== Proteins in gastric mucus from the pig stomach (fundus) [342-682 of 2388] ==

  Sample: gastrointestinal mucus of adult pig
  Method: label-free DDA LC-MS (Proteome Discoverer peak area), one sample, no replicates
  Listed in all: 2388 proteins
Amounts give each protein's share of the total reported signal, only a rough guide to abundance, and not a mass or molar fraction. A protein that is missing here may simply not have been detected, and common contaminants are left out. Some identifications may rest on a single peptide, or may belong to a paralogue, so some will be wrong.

342. MAPK1 (Mitogen-activated protein kinase); 0.035%
343. C3 (Complement C3); 0.035%
344. ITPR3 (Inositol 1,4,5-trisphosphate receptor type 3); 0.035%
345. CAPN1 (Calpain-1 catalytic subunit); 0.035%
346. MVP (Major vault protein); 0.035%
347. GPD2 (Glycerol-3-phosphate dehydrogenase 2); 0.035%
348. ITGB4 (Integrin subunit beta 4); 0.035%
349. PLS3 (Plastin 3); 0.034%
350. NDUFA9 (NADH:ubiquinone oxidoreductase subunit A9); 0.034%
351. PGM2 (Phosphoglucomutase 2); 0.034%
352. ARHGAP1 (Rho GTPase activating protein 1); 0.034%
353. OXCT1 (Succinyl-CoA:3-ketoacid coenzyme A transferase 1, mitochondrial); 0.034%
354. TAGLN (Transgelin); 0.034%
355. RAB14 (Ras-related protein Rab-14); 0.034%
356. FUNDC1 (FUN14 domain containing 1); 0.034%
357. TWF1 (Twinfilin actin binding protein 1); 0.033%
358. RAB8B (RAB8B, member RAS oncogene family); 0.033%
359. RPL13 (60S ribosomal protein L13); 0.033%
360. PHB2 (Uncharacterized protein); 0.033%
361. PRKCSH (Glucosidase 2 subunit beta isoform 2); 0.033%
362. MYL6 (Myosin light polypeptide 6); 0.033%
363. PYGL (Uncharacterized protein); 0.033%
364. DDX60 (DExD/H-box helicase 60); 0.033%
365. SOD1 (Superoxide dismutase [Cu-Zn]); 0.033%
366. SRSF2 (Serine/arginine-rich splicing factor 2); 0.033%
367. HNRNPD (Heterogeneous nuclear ribonucleoprotein D); 0.033%
368. RAB27A (Ras-related protein Rab-27A); 0.033%
369. RAP1A (RAP1A, member of RAS oncogene family); 0.032%
370. COPE (Coatomer subunit epsilon); 0.032%
371. NPEPPS (Aminopeptidase puromycin sensitive); 0.032%
372. PSMB1 (Proteasome subunit beta); 0.032%
373. CHP1 (Calcineurin like EF-hand protein 1); 0.032%
374. EIF4A2 (Eukaryotic translation initiation factor 4A2); 0.032%
375. RHOA (Ras homolog family member A); 0.032%
376. SLC44A4 (Choline transporter-like protein 4); 0.032%
377. GNB4 (G protein subunit beta 4); 0.032%
378. TRA2B (Transformer 2 beta homolog); 0.032%
379. BPNT1 (3'(2'), 5'-bisphosphate nucleotidase 1); 0.032%
380. SQOR (Uncharacterized protein); 0.032%
381. HADH (Hydroxyacyl-coenzyme A dehydrogenase, mitochondrial); 0.032%
382. NDUFB10 (NADH:ubiquinone oxidoreductase subunit B10); 0.031%
383. PSMB10 (Proteasome subunit beta); 0.031%
384. FN1 (Fibronectin 1); 0.031%
385. NIPSNAP3A (Nipsnap homolog 3A); 0.031%
386. WDR1 (WD repeat domain 1); 0.031%
387. TPM1 (Tropomyosin alpha-1 chain); 0.031%
388. FASN (Carrier domain-containing protein); 0.031%
389. AKR1C1 (Aldo_ket_red domain-containing protein); 0.031%
390. RPL10 (Large ribosomal subunit protein uL16); 0.031%
391. MX1 (Interferon-induced GTP-binding protein Mx1); 0.031%
392. CHAD (Chondroadherin); 0.03%
393. AKR1A1 (Aldo-keto reductase family 1 member A1); 0.03%
394. CCT2 (Chaperonin containing TCP1 subunit 2); 0.03%
395. ACAT1 (Acetyl-CoA acetyltransferase 1); 0.03%
396. TTR (Transthyretin); 0.03%
397. RPL32 (Large ribosomal subunit protein eL32); 0.03%
398. PRDX5 (Uncharacterized protein); 0.03%
399. GBP1 (GB1/RHD3-type G domain-containing protein); 0.03%
400. DUOX2 (Dual oxidase 2); 0.03%
401. SSR4 (Signal sequence receptor subunit 4); 0.029%
402. ADAM10 (Disintegrin and metalloproteinase domain-containing protein 10); 0.029%
403. ATP1A3 (Uncharacterized protein); 0.029%
404. ACSF2 (Acyl-CoA synthetase family member 2); 0.029%
405. CCT5 (Chaperonin containing TCP1 subunit 5); 0.029%
406. MYO1A (Myosin IA); 0.029%
407. GATD3A (Glutamine amidotransferase class 1 domain containing 3); 0.029%
408. LAMP1 (Uncharacterized protein); 0.029%
409. A0A287AP28 (Ig-like domain-containing protein); 0.029%
410. A0A287BAB3 (Ig-like domain-containing protein); 0.029%
411. SEC13 (SEC13 homolog, nuclear pore and COPII coat complex component); 0.029%
412. RTCB (tRNA-splicing ligase RtcB homolog); 0.029%
413. RSU1 (Ras suppressor protein 1); 0.029%
414. KRTCAP2 (Uncharacterized protein); 0.029%
415. G3BP2 (G3BP stress granule assembly factor 2); 0.028%
416. PCYOX1 (Prenylcysteine oxidase 1); 0.028%
417. CHMP5 (Uncharacterized protein); 0.028%
418. ATP2A1 (Calcium-transporting ATPase); 0.028%
419. HSPA4 (Heat shock protein family A (Hsp70) member 4); 0.028%
420. CLPTM1 (CLPTM1 regulator of GABA type A receptor forward trafficking); 0.027%
421. LOC396684 (Alpha-1-antichymotrypsin 2); 0.027%
422. NCKAP1 (NCK associated protein 1); 0.027%
423. OLA1 (Obg like ATPase 1); 0.027%
424. CORO1A (Coronin-1A); 0.027%
425. DDX39B (Spliceosome RNA helicase DDX39B); 0.027%
426. RAC2 (Rac family small GTPase 2); 0.027%
427. A0A075B7J0 (Ig-like domain-containing protein); 0.027%
428. A0A075B7H9 (Ig-like domain-containing protein); 0.027%
429. PSMD3 (Proteasome 26S subunit, non-ATPase 3); 0.027%
430. H1F0 (H1 histone family member 0); 0.026%
431. PRRC1 (Proline rich coiled-coil 1); 0.026%
432. SPCS2 (Signal peptidase complex subunit 2); 0.026%
433. PTPN6 (Protein tyrosine phosphatase non-receptor type 6); 0.026%
434. KLC4 (Kinesin light chain 4); 0.026%
435. TLN1 (Talin 1); 0.026%
436. SERPINB1 (Leukocyte elastase inhibitor); 0.026%
437. GMPR (Uncharacterized protein); 0.026%
438. CASP6 (Caspase 6); 0.026%
439. DYNC1I2 (WD_REPEATS_REGION domain-containing protein); 0.026%
440. DNAJA2 (DnaJ heat shock protein family (Hsp40) member A2); 0.026%
441. MLEC (Uncharacterized protein); 0.026%
442. EIF4A1 (Eukaryotic translation initiation factor 4A1); 0.026%
443. YARS (Tyrosine--tRNA ligase); 0.026%
444. LOC110258309 (C1q domain-containing protein); 0.026%
445. F11R (Uncharacterized protein); 0.026%
446. ORMDL1 (ORM1-like protein); 0.026%
447. PAPSS2 (3'-phosphoadenosine 5'-phosphosulfate synthase 2); 0.026%
448. GPI (Glucose-6-phosphate isomerase); 0.026%
449. AACS (Acetoacetyl-CoA synthetase); 0.026%
450. RAP1B (RAP1B, member of RAS oncogene family); 0.025%
451. SLC25A3 (Uncharacterized protein); 0.025%
452. GOT2 (Aspartate aminotransferase); 0.025%
453. SLC39A11 (Solute carrier family 39 member 11); 0.025%
454. GSR (Glutathione-disulfide reductase); 0.025%
455. MAL (Mal, T cell differentiation protein); 0.025%
456. SNRPD1 (Small nuclear ribonucleoprotein Sm D1); 0.025%
457. VDAC1 (Non-selective voltage-gated ion channel VDAC1); 0.025%
458. CYFIP2 (Cytoplasmic FMR1-interacting protein); 0.025%
459. UBA1 (Ubiquitin like modifier activating enzyme 1); 0.025%
460. CTNNB1 (Catenin beta 1); 0.025%
461. TSN (Translin); 0.025%
462. LETM1 (Leucine zipper and EF-hand containing transmembrane protein 1); 0.025%
463. GSS (Glutathione synthetase); 0.025%
464. SET (Uncharacterized protein); 0.025%
465. NDUFA13 (Uncharacterized protein); 0.025%
466. SYNGR2 (Synaptogyrin); 0.025%
467. FARSA (Phenylalanine--tRNA ligase alpha subunit); 0.024%
468. CCT8 (Chaperonin containing TCP1 subunit 8); 0.024%
469. LLGL2 (LLGL scribble cell polarity complex component 2); 0.024%
470. CYB5R3 (NADH-cytochrome b5 reductase 3); 0.024%
471. PTS (6-pyruvoyl tetrahydrobiopterin synthase); 0.024%
472. LAP3 (Cytosol aminopeptidase); 0.024%
473. RPS11 (Ribosomal protein S11); 0.024%
474. VPS35 (Vacuolar protein sorting-associated protein 35); 0.024%
475. RPLP1 (60S acidic ribosomal protein P1); 0.024%
476. OGDH (2-oxoglutarate dehydrogenase, mitochondrial); 0.024%
477. NDUFA5 (NADH:ubiquinone oxidoreductase subunit A5); 0.024%
478. TXNRD1 (Thioredoxin reductase 1, cytoplasmic); 0.024%
479. NDUFS5 (Uncharacterized protein); 0.024%
480. LONP1 (Uncharacterized protein); 0.024%
481. APOH (Apolipoprotein H); 0.024%
482. HK1 (Uncharacterized protein); 0.024%
483. PSME2 (Proteasome activator complex subunit 2); 0.024%
484. PARK7 (DJ-1 protein); 0.023%
485. CAPZA1 (Uncharacterized protein); 0.023%
486. GALNT2 (Polypeptide N-acetylgalactosaminyltransferase); 0.023%
487. SERPINB9 (Uncharacterized protein); 0.023%
488. ATP5PO (ATP synthase subunit O, mitochondrial); 0.023%
489. HYOU1 (Hypoxia up-regulated 1); 0.023%
490. C15orf48 (Chromosome 15 open reading frame 48); 0.023%
491. LOC100153139 (HLA class II histocompatibility antigen, DRB1-4 beta chain isoform X2); 0.023%
492. IFIT5 (Interferon induced protein with tetratricopeptide repeats 5); 0.023%
493. AP2B1 (AP-2 complex subunit beta isoform b); 0.023%
494. HMGCS1 (3-hydroxy-3-methylglutaryl-CoA synthase 1); 0.023%
495. SORD (Sorbitol dehydrogenase); 0.023%
496. SEC23B (Protein transport protein SEC23); 0.023%
497. MAP4 (Microtubule-associated protein); 0.023%
498. FTL (Ferritin light chain); 0.022%
499. RPL6 (Large ribosomal subunit protein eL6); 0.022%
500. ACO1 (Aconitase 1); 0.022%
501. SCAMP2 (Secretory carrier-associated membrane protein); 0.022%
502. NAXD (ATP-dependent (S)-NAD(P)H-hydrate dehydratase); 0.022%
503. PPIB (Peptidyl-prolyl cis-trans isomerase); 0.022%
504. ERLIN2 (ER lipid raft associated 2); 0.022%
505. RPS13 (40S ribosomal protein S13); 0.022%
506. ALDH3A2 (Aldehyde dehydrogenase); 0.022%
507. ZG16B (Uncharacterized protein); 0.022%
508. EEF1G (Elongation factor 1-gamma); 0.022%
509. CMPK1 (UMP-CMP kinase); 0.021%
510. NDUFS3 (NADH dehydrogenase ubiquinone iron-sulfur protein 3, mitochondrial); 0.021%
511. PRKCI (Protein kinase C); 0.021%
512. RNPEP (Aminopeptidase B isoform a); 0.021%
513. CAPN8 (Calpain 8); 0.021%
514. GMPR2 (GMP reductase); 0.021%
515. CAPZA2 (F-actin-capping protein subunit alpha-2); 0.021%
516. HSD17B2 (Estradiol 17-beta-dehydrogenase 2); 0.021%
517. ACOT9 (Acyl-CoA thioesterase 9); 0.021%
518. CHGA (Chromogranin-A); 0.021%
519. PDHA1 (Pyruvate dehydrogenase E1 component subunit alpha, somatic form, mitochondrial); 0.021%
520. EPCAM (Uncharacterized protein); 0.021%
521. SDHA (Succinate dehydrogenase [ubiquinone] flavoprotein subunit, mitochondrial); 0.021%
522. CD2AP (CD2-associated protein); 0.021%
523. LOC100624590 (RNA helicase); 0.021%
524. ANP32B (Uncharacterized protein); 0.021%
525. ABCD3 (ATP binding cassette subfamily D member 3); 0.021%
526. B3GNT3 (Hexosyltransferase); 0.021%
527. ARMC10 (Uncharacterized protein); 0.021%
528. CP (Ceruloplasmin); 0.021%
529. ITGA6 (Integrin subunit alpha 6); 0.021%
530. SEC23A (Protein transport protein SEC23); 0.021%
531. QARS (Glutamine--tRNA ligase); 0.021%
532. CGN (Uncharacterized protein); 0.02%
533. TMED2 (GOLD domain-containing protein); 0.02%
534. TIMM50 (Mitochondrial import inner membrane translocase subunit TIM50); 0.02%
535. MT-CO2 (Cytochrome c oxidase subunit 2); 0.02%
536. SPTAN1 (Spectrin alpha, non-erythrocytic 1); 0.02%
537. TTLL12 (Tubulin tyrosine ligase like 12); 0.02%
538. STIP1 (Stress induced phosphoprotein 1); 0.02%
539. POLR2E (RNA polymerase II subunit E); 0.02%
540. I3LFU3 (RING-type domain-containing protein); 0.02%
541. LOC106504547 (SERPIN domain-containing protein); 0.02%
542. MUC13 (SEA domain-containing protein); 0.02%
543. CCT3 (T-complex protein 1 subunit gamma); 0.02%
544. AP2M1 (AP-2 complex subunit mu); 0.02%
545. MYO1F (Myosin IF); 0.02%
546. DLD (Dihydrolipoyl dehydrogenase, mitochondrial); 0.02%
547. TMEM97 (Transmembrane protein 97); 0.02%
548. GALNT5 (Polypeptide N-acetylgalactosaminyltransferase); 0.02%
549. VPS26A (VPS26, retromer complex component A); 0.02%
550. BDH1 (3-hydroxybutyrate dehydrogenase 1); 0.02%
551. PYGM (Glycogen phosphorylase, muscle associated); 0.02%
552. YBX1 (Y-box binding protein 1); 0.02%
553. COPG1 (Coatomer protein complex subunit gamma 1); 0.019%
554. RPL19 (Ribosomal protein L19); 0.019%
555. SARS (Serine--tRNA ligase, cytoplasmic isoform a); 0.019%
556. AHCYL2 (Adenosylhomocysteinase like 2); 0.019%
557. HSPB1 (Heat shock protein beta-1); 0.019%
558. MYO1D (Myosin ID); 0.019%
559. TMEM51 (Transmembrane protein 51); 0.019%
560. CHMP4B (Charged multivesicular body protein 4B); 0.019%
561. HNRNPM (Heterogeneous nuclear ribonucleoprotein M); 0.019%
562. RPL35A (Uncharacterized protein); 0.019%
563. HNRNPU (Heterogeneous nuclear ribonucleoprotein U); 0.019%
564. CYP51A1 (Lanosterol 14-alpha demethylase); 0.019%
565. YTHDF2 (YTH N6-methyladenosine RNA binding protein 2); 0.019%
566. YTHDF3 (YTH N6-methyladenosine RNA binding protein 3); 0.019%
567. GMPPA (Mannose-1-phosphate guanylyltransferase regulatory subunit alpha); 0.019%
568. CCT6A (Uncharacterized protein); 0.019%
569. TJP1 (Tight junction protein 1); 0.019%
570. VCL (Vinculin); 0.019%
571. AHNAK (Uncharacterized protein); 0.019%
572. KPNB1 (Importin subunit beta-1); 0.019%
573. LGMN (Legumain); 0.019%
574. RPS9 (40S ribosomal protein S9); 0.019%
575. S100A1 (Protein S100); 0.019%
576. RPIA (Ribose-5-phosphate isomerase); 0.019%
577. AHSG (Alpha-2-HS-glycoprotein); 0.019%
578. NDUFB11 (NADH:ubiquinone oxidoreductase subunit B11); 0.019%
579. KIF13A (Kinesin family member 13A); 0.019%
580. APOA1 (Apolipoprotein A-I); 0.019%
581. PPIA (Peptidyl-prolyl cis-trans isomerase A); 0.019%
582. NOP58 (NOP58 ribonucleoprotein); 0.019%
583. GLUD1 (Glutamate dehydrogenase 1, mitochondrial); 0.019%
584. LDHD (Lactate dehydrogenase D); 0.019%
585. PSMB4 (Proteasome subunit beta); 0.019%
586. ADSS2 (Adenylosuccinate synthetase isozyme 2); 0.018%
587. ARF6 (ADP-ribosylation factor 6); 0.018%
588. DCTN1 (CAP-Gly domain-containing protein); 0.018%
589. NHSL3 (NHS like 3); 0.018%
590. U2AF2 (U2 snRNP auxiliary factor large subunit); 0.018%
591. TES (Testin); 0.018%
592. ANXA11 (Annexin); 0.018%
593. ARPC2 (Arp2/3 complex 34 kDa subunit); 0.018%
594. ANXA6 (Annexin); 0.018%
595. CYC1 (Cytochrome c1); 0.018%
596. ACY1 (Aminoacylase-1); 0.018%
597. HSD17B12 (Hydroxysteroid 17-beta dehydrogenase 12); 0.018%
598. SPTLC1 (Serine palmitoyltransferase long chain base subunit 1); 0.018%
599. TCP1 (Uncharacterized protein); 0.018%
600. PHPT1 (14 kDa phosphohistidine phosphatase); 0.018%
601. PCCB (Propionyl-CoA carboxylase beta chain, mitochondrial); 0.018%
602. TSPAN15 (Tetraspanin 15); 0.017%
603. IPO5 (Uncharacterized protein); 0.017%
604. ECHS1 (Enoyl-CoA hydratase, mitochondrial); 0.017%
605. DDOST (Dolichyl-diphosphooligosaccharide--protein glycosyltransferase 48 kDa subunit); 0.017%
606. CDH17 (Cadherin 17); 0.017%
607. PRDX4 (Peroxiredoxin-4); 0.017%
608. AGPS (Alkylglycerone phosphate synthase); 0.017%
609. EIF2AK2 (Eukaryotic translation initiation factor 2 alpha kinase 2); 0.017%
610. EIF3G (Eukaryotic translation initiation factor 3 subunit G); 0.017%
611. PSMD7 (Proteasome 26S subunit, non-ATPase 7); 0.017%
612. SPR (Sepiapterin reductase); 0.017%
613. RPN1 (Dolichyl-diphosphooligosaccharide--protein glycosyltransferase subunit 1); 0.017%
614. RPL37A (Uncharacterized protein); 0.017%
615. LAMP2 (Uncharacterized protein); 0.017%
616. FH (Fumarate hydratase, mitochondrial); 0.017%
617. ELAVL1 (ELAV-like protein); 0.017%
618. RPS18 (Small ribosomal subunit protein uS13); 0.017%
619. CAMK2D (Calcium/calmodulin-dependent protein kinase type II subunit delta); 0.017%
620. RPS3A (40S ribosomal protein S3a); 0.017%
621. SYTL4 (Synaptotagmin like 4); 0.017%
622. AIFM1 (Apoptosis inducing factor mitochondria associated 1); 0.017%
623. PTGES3 (Prostaglandin E synthase 3); 0.017%
624. PRDX1 (Peroxiredoxin 1); 0.017%
625. HSD17B10 (Hydroxysteroid 17-beta dehydrogenase 10); 0.017%
626. AP1B1 (AP complex subunit beta); 0.017%
627. TRAP1 (Uncharacterized protein); 0.017%
628. SND1 (Staphylococcal nuclease and tudor domain containing 1); 0.017%
629. CAND1 (Cullin associated and neddylation dissociated 1); 0.016%
630. INF2 (Uncharacterized protein); 0.016%
631. RAB7A (RAB7A, member RAS oncogene family); 0.016%
632. SPTLC2 (Serine palmitoyltransferase long chain base subunit 2); 0.016%
633. ATP1B1 (Sodium/potassium-transporting ATPase subunit beta-1); 0.016%
634. NSUN2 (NOP2/Sun RNA methyltransferase 2); 0.016%
635. GNB1 (G protein subunit beta 1); 0.016%
636. NIBAN2 (Niban apoptosis regulator 2); 0.016%
637. UQCRC1 (Ubiquinol-cytochrome c reductase core protein 1); 0.016%
638. PURA (Purine rich element binding protein A); 0.016%
639. GUK1 (Guanylate kinase); 0.016%
640. LSM2 (U6 snRNA-associated Sm-like protein LSm2); 0.016%
641. AARS (Alanyl-tRNA synthetase); 0.016%
642. SCFD1 (Sec1 family domain containing 1); 0.016%
643. POF1B (POF1B actin binding protein); 0.016%
644. UBE2M (Ubiquitin conjugating enzyme E2 M); 0.016%
645. DDX17 (DEAD-box helicase 17); 0.016%
646. RACK1 (Small ribosomal subunit protein RACK1); 0.016%
647. FUNDC2 (FUN14 domain-containing protein 2); 0.016%
648. A2ML1 (Alpha-2-macroglobulin like 1); 0.016%
649. RPS10 (Uncharacterized protein); 0.016%
650. CCDC6 (Coiled-coil domain containing 6); 0.016%
651. TCN1 (Transcobalamin-1); 0.015%
652. BPI (Bactericidal permeability increasing protein); 0.015%
653. SRP68 (Signal recognition particle 68); 0.015%
654. TOP2B (Uncharacterized protein); 0.015%
655. SEPTIN9 (Septin 9); 0.015%
656. KDM6A (Lysine demethylase 6A); 0.015%
657. RALB (RAS like proto-oncogene B); 0.015%
658. DDX46 (DEAD-box helicase 46); 0.015%
659. COL6A5 (Collagen type VI alpha 5 chain); 0.015%
660. RARS (Uncharacterized protein); 0.015%
661. NOB1 (RNA-binding protein NOB1); 0.015%
662. FGD4 (Uncharacterized protein); 0.015%
663. SEPTIN2 (Septin 2); 0.015%
664. GAK (Cyclin G associated kinase); 0.015%
665. RPL23A (Ribosomal protein L23a); 0.015%
666. ESD (S-formylglutathione hydrolase); 0.015%
667. USP14 (Ubiquitin specific peptidase 14); 0.014%
668. ND1 (NADH-ubiquinone oxidoreductase chain 1); 0.014%
669. ACOT7 (Acyl-CoA thioesterase 7); 0.014%
670. DYNLT1 (Dynein light chain Tctex-type 1); 0.014%
671. SRPRA (SRP receptor subunit alpha); 0.014%
672. HNRNPUL2 (Uncharacterized protein); 0.014%
673. EIF4G1 (Eukaryotic translation initiation factor 4 gamma 1); 0.014%
674. ERGIC1 (Endoplasmic reticulum-golgi intermediate compartment 1); 0.014%
675. TTC39A (Tetratricopeptide repeat domain 39A); 0.014%
676. PGC (Gastricsin); 0.014%
677. DSC2 (Desmocollin 2); 0.014%
678. RPS5 (40S ribosomal protein S5); 0.014%
679. PSMD11 (Proteasome 26S subunit, non-ATPase 11); 0.014%
680. MEF2D (Myocyte enhancer factor 2D); 0.014%
681. NOP56 (NOP56 ribonucleoprotein); 0.014%
682. COX4I1 (Cytochrome c oxidase subunit 4 isoform 1, mitochondrial); 0.014%